# cysteine rich transmembrane module containing 1 (CYSTM1) in Sus scrofa [A0A287AUM3]

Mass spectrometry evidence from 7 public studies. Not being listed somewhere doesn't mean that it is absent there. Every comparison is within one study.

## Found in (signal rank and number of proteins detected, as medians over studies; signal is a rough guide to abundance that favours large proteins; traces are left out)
lung  rank 1400 of 4600 (1 study)
longissimus dorsi muscle  rank 2100 of 5100 (1 study)
pituitary gland  rank 2600 of 6400 (1 study)
duodenum  rank 2400 of 3500 (1 study)
proximal colon  rank 2400 of 3500 (1 study)
liver  rank 3100 of 5600 (1 study)

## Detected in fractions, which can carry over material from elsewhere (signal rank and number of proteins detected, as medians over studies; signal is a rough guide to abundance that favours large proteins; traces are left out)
seminal plasma, extracellular vesicles  rank 360 of 1500 (2 studies, 330 to 390)

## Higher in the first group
6 months vs 0 months old, large-body Lijiang pigs, in longissimus dorsi muscle of large-body Lijiang pigs: 2-fold (n=3)
6 months vs 0 months old, small-body Lijiang pigs, in longissimus dorsi muscle of small-body Lijiang pigs: 2.3-fold (n=3)